**rpsR Small ribosomal subunit protein bS18, Zymomonas mobilis**

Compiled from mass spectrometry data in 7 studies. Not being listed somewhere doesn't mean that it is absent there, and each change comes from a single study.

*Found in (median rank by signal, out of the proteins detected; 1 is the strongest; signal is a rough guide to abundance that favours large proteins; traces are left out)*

cultured cells — rank 230 of 1500 (7 studies, 130 to 300)

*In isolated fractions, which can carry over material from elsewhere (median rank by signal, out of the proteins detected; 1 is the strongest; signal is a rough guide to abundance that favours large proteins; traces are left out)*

cultured cells, culture medium — rank 300 of 1200 (1 study)

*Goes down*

cell pellets of Zymomonas mobilis ZM4 expressing Caulobacter crescentus glycosyl hydrolase GH3; cellobiose-adapted growth vs glucose growth: 1.8x (n=3)
extracellular fraction (culture supernatant) of Zymomonas mobilis ZM4 expressing Caulobacter crescentus glycosyl hydrolase GH3; sucrose-adapted growth vs glucose growth: 1.6x (n=3)
Zymomonas mobilis ZM4 cultures grown anaerobically; 0.15 M isobutanol vs untreated minimal medium: 1.7x (n=4)